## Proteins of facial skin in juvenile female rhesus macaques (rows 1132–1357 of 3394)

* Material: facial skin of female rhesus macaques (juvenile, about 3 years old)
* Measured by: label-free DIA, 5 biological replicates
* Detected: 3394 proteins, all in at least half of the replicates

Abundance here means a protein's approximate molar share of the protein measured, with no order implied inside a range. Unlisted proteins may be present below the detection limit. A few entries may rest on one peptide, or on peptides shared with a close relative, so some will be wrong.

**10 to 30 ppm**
A0A0H4LDU1 (Immunglobulin light chain variable region); A0A0H4LFI5 (Immunglobulin light chain variable region); A0A0H4LFN4 (Immunglobulin light chain variable region); A0A1D5Q0S1; A0A1D5Q1D2; A0A1D5Q2L5; A0A1D5Q2R6 (Purine rich element binding protein A); A0A1D5Q311; A0A1D5Q513; A0A1D5Q5S3; A0A1D5Q656; A0A1D5Q808; A0A1D5Q8V1; A0A1D5QBS2; A0A1D5QD61; A0A1D5QDR0; A0A1D5QEC6; A0A1D5QG35; A0A1D5QIE6; A0A1D5QIR6; A0A1D5QL88; A0A1D5QNP8; A0A1D5QPG0.
A0A1D5QQM1; A0A1D5QWM5; A0A1D5QXF3; A0A1D5R0P8; A0A1D5R1M9 (S-phase kinase-associated protein 1); A0A1D5R2G8; A0A1D5R5M1; A0A1D5R7B1; A0A1D5R8E2; A0A1D5R9A4; A0A1D5REH6; A0A1D5RF77; A0A1D5RGV4; A0A1D5RHU9; A0A1D5RK18; A0A1D5RL49; ABHD14B (Putative protein-lysine deacylase ABHD14B); ABI1 (Abl interactor 1); ACADS (Short-chain specific acyl-CoA dehydrogenase, mitochondrial); ACSL1 (Long-chain-fatty-acid--CoA ligase); ADIPOQ (Adiponectin, C1Q and collagen domain containing); ADK (Adenosine kinase); AIP (peptidylprolyl isomerase).
AKR1A1 (Aldo-keto reductase family 1 member A1); ALYREF (Aly/REF export factor); AMPD3 (AMP deaminase); AP2M1 (AP-2 complex subunit mu); APEX1 (DNA repair nuclease/redox regulator APEX1); API5 (Apoptosis inhibitor 5); ARHGDIA (Rho GDP-dissociation inhibitor 1); ASPRV1 (Retroviral-like aspartic protease 1); ATP2B1 (Calcium-transporting ATPase); ATP6V0D1 (V-type proton ATPase subunit); ATP6V1A (V-type proton ATPase catalytic subunit A); BOLA2 (BolA-like protein 2); BTK (Mitochondrial import inner membrane translocase subunit); BZW1 (Basic leucine zipper and W2 domains 1); C1QBP (Complement component 1 Q subcomponent-binding protein, mitochondrial); C1QC (Complement C1q C chain); C4BPA (C4b-binding protein alpha chain); CAPS (Calcyphosin); CAVIN2 (Caveolae associated protein 2); CCT2 (T-complex protein 1 subunit beta); CD163 (Scavenger receptor cysteine-rich type 1 protein M130); CD47 (Leukocyte surface antigen CD47); COL5A1 (Collagen type V alpha 1 chain).
COL5A3 (Collagen type V alpha 3 chain); COPA (Coatomer subunit alpha); COQ8A (Atypical kinase COQ8A, mitochondrial); CORO1B (Coronin); CPNE3 (Copine-3); CPSF6 (Cleavage and polyadenylation specificity factor subunit 6); CPVL (Carboxypeptidase); CRIP1 (Cysteine-rich protein 1); CRK (Adapter molecule crk); CRYBG1 (Crystallin beta-gamma domain containing 1); CS (Citrate synthase); CYP4F22 (Cytochrome P450 family 4 subfamily F member 22); DAG1 (Dystroglycan 1); DARS1 (Aspartate--tRNA ligase, cytoplasmic); DBNL (Drebrin-like protein); DDX3X (RNA helicase); DHODH (Haptoglobin); DHX15 (ATP-dependent RNA helicase DHX15); DNAJA2 (DnaJ homolog subfamily A member 2); DUSP14 (Dual specificity phosphatase 14); EGFR (Receptor protein-tyrosine kinase); EGK_00179 (V-SNARE coiled-coil homology domain-containing protein); EGK_01803 (ADP-ribosylation factor-like protein 8A).
EGK_01830 (Complement factor H); EGK_03077 (E3 ubiquitin-protein ligase RBX1); EGK_04544 (Peptidyl-prolyl cis-trans isomerase); EGK_05658 (LIM and senescent cell antigen-like-containing domain protein); EGK_06926 (Apolipoprotein A-IV); EGK_07926 (Fructose-1,6-bisphosphatase isozyme 2); EGK_08701 (Hair keratin, type I Ha5); EGK_10595 (ADF-H domain-containing protein); EGK_10731 (Basal cell adhesion molecule); EGK_10949 (Peptidase S1 domain-containing protein); EGK_11809 (Histidine-rich glycoprotein); EGK_12054 (Coatomer subunit beta'); EGK_14800 (High mobility group protein HMG-I/HMG-Y); EGK_15643 (Phosphopentomutase); EGK_16010 (Complement factor I); EGK_18969 (Short-chain dehydrogenase/reductase family 16C member 6); EGK_19349 (Plectin); EGK_21465 (Large ribosomal subunit protein eL33); EIF3F (Eukaryotic translation initiation factor 3 subunit F); EIF6 (Eukaryotic translation initiation factor 6); ETFDH (Electron transfer flavoprotein-ubiquinone oxidoreductase); ETHE1 (Persulfide dioxygenase ETHE1, mitochondrial); F2 (Prothrombin).
F6RSH7; F6RW81; F6SHW5; F6TLR3; F7A202; F7DAS0; F7E6U0; F7EJW4 (NADH dehydrogenase [ubiquinone] iron-sulfur protein 5); F7F0H8; F7FBU3; F7FQN1; F7G7I2; F7GKI2; F7GWY2; FBLN2 (Fibulin-2); FKBP9 (peptidylprolyl isomerase); FTO (Alpha-ketoglutarate-dependent dioxygenase FTO); GADD45GIP1 (Large ribosomal subunit protein mL64); GALK1 (Galactokinase); GALM (Aldose 1-epimerase); GSPT1 (G1 to S phase transition 1); H2AC12 (Histone H2A); H9H523 (Ig-like domain-containing protein).
HDGF (Heparin binding growth factor); HEXB (Beta-hexosaminidase); HSD17B10 (3-hydroxyacyl-CoA dehydrogenase type-2); HSPB7 (Heat shock protein beta-7); IDE (Insulin-degrading enzyme); IDH3B (Isocitrate dehydrogenase [NAD] subunit, mitochondrial); IL1RN (Interleukin-1); ITIH1 (Inter-alpha-trypsin inhibitor heavy chain H1); KIF5B (Kinesin-like protein); KLC4 (Kinesin light chain); KRT34 (Keratin 34); LAMA4 (Laminin subunit alpha-4); LOC106996453 (Aldo-keto reductase family 1 member B10); LOC706173 (Keratin 31); Mamu-A1 (MHC class I antigen); MAOA (Amine oxidase); MBL1 (Mannose-binding protein C); ME1 (Malic enzyme); MECP2 (Methyl-CpG-binding protein 2); MESD (LRP chaperone MESD); MRAS (Muscle RAS onco homolog); MXRA5 (Matrix remodeling associated 5); MYADM (Myeloid-associated differentiation marker).
MYBPC2 (Myosin-binding protein C, fast-type); NAGK (N-acetyl-D-glucosamine kinase); NAPA (Alpha-soluble NSF attachment protein); NDUFB7 (NADH dehydrogenase [ubiquinone] 1 beta subcomplex subunit 7); NDUFB8 (NADH dehydrogenase [ubiquinone] 1 beta subcomplex subunit 8, mitochondrial); NHERF1 (Na(+)/H(+) exchange regulatory cofactor NHE-RF1); NPTN (Neuroplastin); PADI2 (Protein-arginine deiminase); PCYOX1 (Prenylcysteine oxidase 1); PDAP1 (PDGFA associated protein 1); PFDN1 (Prefoldin subunit 1); PKP3 (Plakophilin 3); PLD3 (5'-3' exonuclease PLD3); PPP3CA (Serine/threonine-protein phosphatase); PRKAR1A (cAMP-dependent protein kinase type I-alpha regulatory subunit); PSAT1 (Phosphoserine aminotransferase); PSIP1 (PC4 and SFRS1-interacting protein); PSMA3 (Proteasome subunit alpha type); PSMC5 (26S proteasome regulatory subunit 8); PSMD2 (26S proteasome non-ATPase regulatory subunit 2); PSMD3 (26S proteasome non-ATPase regulatory subunit 3); PTPA (Serine/threonine-protein phosphatase 2A activator); RAB13 (Ras-related protein Rab-13).
RBBP4 (RB binding protein 4, chromatin remodeling factor); RCC1 (Regulator of chromosome condensation); RDH12 (NADP-retinol dehydrogenase); RETSAT (All-trans-retinol 13,14-reductase); RTN3 (Reticulon); RTRAF (RNA transcription, translation and transport factor protein); RWDD4 (RWD domain containing 4); RYR1 (Ryanodine receptor 1); SARS1 (Serine--tRNA ligase, cytoplasmic); SCAMP3 (Secretory carrier-associated membrane protein); SELENOH (Selenoprotein H); SERPINB1 (Leukocyte elastase inhibitor); SERPINB2 (Serpin family B member 2); SERPINF2 (Serpin family F member 2); SETD7 (Histone-lysine N-methyltransferase SETD7); SF3B3 (Splicing factor 3B subunit 3); SHMT2 (Serine hydroxymethyltransferase); SLC25A11 (Mitochondrial 2-oxoglutarate/malate carrier protein); SND1 (Staphylococcal nuclease domain-containing protein); SNTA1 (Alpha-1-syntrophin); SNTB2 (Beta-2-syntrophin); SNX2 (Sorting nexin-2); SNX5 (Sorting nexin).
SPR (Sepiapterin reductase); STRBP (Spermatid perinuclear RNA-binding protein); STX7 (Syntaxin-7); TBC1D13 (TBC1 domain family member 13); TBCE (Tubulin-specific chaperone E); TCAP (Telethonin); TFG (Protein TFG isoform 1); TINF2 (Magnesium-dependent phosphatase 1); TMED10 (Transmembrane emp24 domain-containing protein 10); TMX1 (Thioredoxin-related transmembrane protein 1); TNNT1 (Troponin T, slow skeletal muscle); TPD52 (Tumor protein D52); TROVE2 (RNA-binding protein RO60); TWF1 (Twinfilin-1); TXNL1 (Thioredoxin-like protein 1); UBL5 (Ubiquitin-like protein 5); UBQLN1 (Ubiquilin 1); VAPB (VAMP associated protein B and C); WBP11 (WW domain-binding protein 11).